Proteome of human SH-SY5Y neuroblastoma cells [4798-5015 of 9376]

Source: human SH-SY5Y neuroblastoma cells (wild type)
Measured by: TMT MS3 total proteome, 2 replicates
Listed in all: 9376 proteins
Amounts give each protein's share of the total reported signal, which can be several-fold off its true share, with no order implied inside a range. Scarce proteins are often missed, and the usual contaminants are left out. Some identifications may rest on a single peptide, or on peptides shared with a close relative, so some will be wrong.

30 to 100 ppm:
gene_name	description
ABCB8	Mitochondrial potassium channel ATP-binding subunit
ABL2	Tyrosine-protein kinase ABL2
ACACB	Acetyl-CoA carboxylase 2
ACAD11	Acyl-CoA dehydrogenase family member 11
ADAM22	Disintegrin and metalloproteinase domain-containing protein 22
AFTPH	Aftiphilin
AGO3	Protein argonaute-3
AGPAT4	1-acyl-sn-glycerol-3-phosphate acyltransferase delta
AKT1S1	Proline-rich AKT1 substrate 1
ANO10	Anoctamin-10
AP3M2	AP-3 complex subunit mu-2
APBA1	Amyloid-beta A4 precursor protein-binding family A member 1
APOL2	Apolipoprotein L2
ARL6IP5	PRA1 family protein 3
ATP2A1	Sarcoplasmic/endoplasmic reticulum calcium ATPase 1
ATPAF1	ATP synthase mitochondrial F1 complex assembly factor 1
ATPAF2	ATP synthase mitochondrial F1 complex assembly factor 2
BCL7C	B-cell CLL/lymphoma 7 protein family member C
BCS1L	Mitochondrial chaperone BCS1
BID	BH3-interacting domain death agonist
BORCS5	BLOC-1-related complex subunit 5
BRSK1	Serine/threonine-protein kinase BRSK1
C12orf57	Protein C10
C18orf21	UPF0711 protein C18orf21
C1D	Nuclear nucleic acid-binding protein C1D
CBR4	3-oxoacyl-[acyl-carrier-protein] reductase
CCDC97	Coiled-coil domain-containing protein 97
CDCA5	Sororin
CEP135	Centrosomal protein of 135 kDa
CEP250	Centrosome-associated protein CEP250
CFAP65	Cilia- and flagella-associated protein 65
CHD9	Chromodomain-helicase-DNA-binding protein 9
CHM	Rab proteins geranylgeranyltransferase component A 1
CHPF2	Chondroitin sulfate glucuronyltransferase
CHRAC1	Chromatin accessibility complex protein 1
CINP	Cyclin-dependent kinase 2-interacting protein
CLCN7	H(+)/Cl(-) exchange transporter 7
CLP1	Polyribonucleotide 5'-hydroxyl-kinase Clp1
CNOT4	CCR4-NOT transcription complex subunit 4
CNOT7	CCR4-NOT transcription complex subunit 7
CRTAC1	Cartilage acidic protein 1
CUTA	Protein CutA
DAGLB	Diacylglycerol lipase-beta
DCAF16	DDB1- and CUL4-associated factor 16
DDX19A	ATP-dependent RNA helicase DDX19A
DEPDC5	GATOR1 complex protein DEPDC5
DMAC2	Distal membrane-arm assembly complex protein 2
DNAJB12	DnaJ homolog subfamily B member 12
DNAJB5	DnaJ homolog subfamily B member 5
DNASE2	Deoxyribonuclease-2-alpha
DOCK4	Dedicator of cytokinesis protein 4
EAPP	E2F-associated phosphoprotein
ECSIT	Evolutionarily conserved signaling intermediate in Toll pathway, mitochondrial
EML5	Echinoderm microtubule-associated protein-like 5
EPDR1	Mammalian ependymin-related protein 1
ERI1	3'-5' exoribonuclease 1
FADS1	Acyl-CoA (8-3)-desaturase
FAM117B	Protein FAM117B
FAT3	Protocadherin Fat 3
FBXL12	F-box/LRR-repeat protein 12
FCF1	rRNA-processing protein FCF1 homolog
FHL2	Four and a half LIM domains protein 2
FUNDC2	FUN14 domain-containing protein 2
GATC	Glutamyl-tRNA(Gln) amidotransferase subunit C, mitochondrial
GEMIN7	Gem-associated protein 7
GMNN	Geminin
GOLGA5	Golgin subfamily A member 5
GOSR1	Golgi SNAP receptor complex member 1
GPR107	Protein GPR107
GPSM2	G-protein-signaling modulator 2
HAUS2	HAUS augmin-like complex subunit 2
HELZ	Probable helicase with zinc finger domain
HM13	Signal peptide peptidase
HMGXB4	HMG domain-containing protein 4
HOMER3	Homer protein homolog 3
HOOK2	Protein Hook homolog 2
HPDL	4-hydroxyphenylpyruvate dioxygenase-like protein
HS1BP3	HCLS1-binding protein 3
HUS1	Checkpoint protein HUS1
ITGB3	Integrin beta-3
ITGB5	Integrin beta-5
JAM3	Junctional adhesion molecule C
KBTBD2	Kelch repeat and BTB domain-containing protein 2
KDM5A	Lysine-specific demethylase 5A
KIAA2013	Uncharacterized protein KIAA2013
KIF20B	Kinesin-like protein KIF20B
KIFC1	Kinesin-like protein KIFC1
KLHDC4	Kelch domain-containing protein 4
KLHL23	Kelch-like protein 23
KRAS	GTPase KRas
KSR1	Kinase suppressor of Ras 1
LAMP5	Lysosome-associated membrane glycoprotein 5
LANCL2	LanC-like protein 2
LIN7A	Protein lin-7 homolog A
LMAN2L	VIP36-like protein
MAD2L2	Mitotic spindle assembly checkpoint protein MAD2B
MAGT1	Dolichyl-diphosphooligosaccharide--protein glycosyltransferase subunit MAGT1
MAPK9	Mitogen-activated protein kinase 9
MARCHF5	E3 ubiquitin-protein ligase MARCHF5
MED6	Mediator of RNA polymerase II transcription subunit 6
MFAP3L	Microfibrillar-associated protein 3-like
Mgu	Uroporphyrinogen-III synthase
MIDEAS	Mitotic deacetylase-associated SANT domain protein
MINDY3	Ubiquitin carboxyl-terminal hydrolase MINDY-3
MLYCD	Malonyl-CoA decarboxylase, mitochondrial
MOB3A	MOB kinase activator 3A
MOCS3	Adenylyltransferase and sulfurtransferase MOCS3
MPG	DNA-3-methyladenine glycosylase
MRPL22	Large ribosomal subunit protein uL22m
MRPL23	Large ribosomal subunit protein uL23m
MRPS17	Small ribosomal subunit protein uS17m
MRPS18B	Small ribosomal subunit protein mS40
MTCH1	Mitochondrial carrier homolog 1
MTERF3	Transcription termination factor 3, mitochondrial
MTMR14	Phosphatidylinositol-3,5-bisphosphate 3-phosphatase MTMR14
MTMR9	Myotubularin-related protein 9
MTURN	Maturin
NAA16	N-alpha-acetyltransferase 16, NatA auxiliary subunit
NAXD	ATP-dependent (S)-NAD(P)H-hydrate dehydratase
NCAPH2	Condensin-2 complex subunit H2
NDRG4	Protein NDRG4
NDUFA6	NADH dehydrogenase [ubiquinone] 1 alpha subcomplex subunit 6
NDUFB3	NADH dehydrogenase [ubiquinone] 1 beta subcomplex subunit 3
NDUFB8	NADH dehydrogenase [ubiquinone] 1 beta subcomplex subunit 8, mitochondrial
NECTIN1	Nectin-1
NFU1	NFU1 iron-sulfur cluster scaffold homolog, mitochondrial
NHP2	H/ACA ribonucleoprotein complex subunit 2
NOL4	Nucleolar protein 4
NRBP1	Nuclear receptor-binding protein
NRF1	Nuclear respiratory factor 1
NSG2	Neuronal vesicle trafficking-associated protein 2
ORC6	Origin recognition complex subunit 6
OSBPL10	Oxysterol-binding protein-related protein 10
OXR1	Oxidation resistance protein 1
PANX1	Pannexin-1
PDGFRA	Platelet-derived growth factor receptor alpha
PFKFB2	6-phosphofructo-2-kinase/fructose-2,6-bisphosphatase 2
PHKA1	Phosphorylase b kinase regulatory subunit alpha, skeletal muscle isoform
PLS1	Plastin-1
POMT2	Protein O-mannosyl-transferase 2
PPP1R14B	Protein phosphatase 1 regulatory subunit 14B
PREX1	Phosphatidylinositol 3,4,5-trisphosphate-dependent Rac exchanger 1 protein
PRKAA2	5'-AMP-activated protein kinase catalytic subunit alpha-2
PSMG2	Proteasome assembly chaperone 2
PTGR3	Prostaglandin reductase 3
PUS3	tRNA pseudouridine(38/39) synthase
PYGO2	Pygopus homolog 2
QKI	KH domain-containing RNA-binding protein QKI
RAB30	Ras-related protein Rab-30
RAD18	E3 ubiquitin-protein ligase RAD18
RBCK1	RanBP-type and C3HC4-type zinc finger-containing protein 1
RBMS1	RNA-binding motif, single-stranded-interacting protein 1
REEP2	Receptor expression-enhancing protein 2
REEP3	Receptor expression-enhancing protein 3
RLF	Zinc finger protein Rlf
RNF145	RING finger protein 145
RPE	Ribulose-phosphate 3-epimerase
RPL39P5	Putative ribosomal protein eL39-like 5
RPUSD3	Mitochondrial mRNA pseudouridine synthase RPUSD3
RPUSD4	Pseudouridylate synthase RPUSD4, mitochondrial
RRP36	Ribosomal RNA processing protein 36 homolog
RWDD4	RWD domain-containing protein 4
SDCBP	Syntenin-1
SEC11C	Signal peptidase complex catalytic subunit SEC11C
SEC61B	Protein transport protein Sec61 subunit beta
SELENOS	Selenoprotein S
SENP7	Sentrin-specific protease 7
SH3BP4	SH3 domain-binding protein 4
SIK3	Serine/threonine-protein kinase SIK3
SINHCAF	SIN3-HDAC complex-associated factor
SIRT2	NAD-dependent protein deacetylase sirtuin-2
SKA1	SKA complex subunit 1
SLC12A6	Solute carrier family 12 member 6
SLC25A19	Mitochondrial thiamine pyrophosphate carrier
SLC37A4	Glucose-6-phosphate exchanger SLC37A4
SLIT1	Slit homolog 1 protein
SMAP1	Stromal membrane-associated protein 1
SMARCAL1	SWI/SNF-related matrix-associated actin-dependent regulator of chromatin subfamily A-like protein 1
SMYD3	Histone-lysine N-methyltransferase SMYD3
SPTY2D1	Protein SPT2 homolog
SRGAP1	SLIT-ROBO Rho GTPase-activating protein 1
STIM2	Stromal interaction molecule 2
STK32C	Serine/threonine-protein kinase 32C
SYNGR2	Synaptogyrin-2
TAF6L	TAF6-like RNA polymerase II p300/CBP-associated factor-associated factor 65 kDa subunit 6L
TARBP2	RISC-loading complex subunit TARBP2
TBC1D2B	TBC1 domain family member 2B
TBCK	TBC domain-containing protein kinase-like protein
THSD7A	Thrombospondin type-1 domain-containing protein 7A
TJAP1	Tight junction-associated protein 1
TLE5	TLE family member 5
TMEM126A	Transmembrane protein 126A
TMEM30A	Cell cycle control protein 50A
TMEM68	DGAT1/2-independent enzyme synthesizing storage lipids
TOR1B	Torsin-1B
TRAPPC13	Trafficking protein particle complex subunit 13
TRIM32	E3 ubiquitin-protein ligase TRIM32
TRIOBP	TRIO and F-actin-binding protein
TTC9B	Tetratricopeptide repeat protein 9B
TUSC3	Dolichyl-diphosphooligosaccharide--protein glycosyltransferase subunit TUSC3
TWNK	Twinkle mtDNA helicase
UBE2D1	Ubiquitin-conjugating enzyme E2 D1
UNG	Uracil-DNA glycosylase
VANGL2	Vang-like protein 2
VMA12	Vacuolar ATPase assembly protein VMA12
VPS37A	Vacuolar protein sorting-associated protein 37A
VPS41	Vacuolar protein sorting-associated protein 41 homolog
VWF	von Willebrand factor
WDR35	WD repeat-containing protein 35
WDR45B	WD repeat domain phosphoinositide-interacting protein 3
WIPF2	WAS/WASL-interacting protein family member 2
WLS	Protein wntless homolog
WRAP53	Telomerase Cajal body protein 1
YJU2	Splicing factor YJU2
ZBTB11	Zinc finger and BTB domain-containing protein 11
ZBTB8OS	Protein archease
ZNF787	Zinc finger protein 787
ZYG11B	Protein zyg-11 homolog B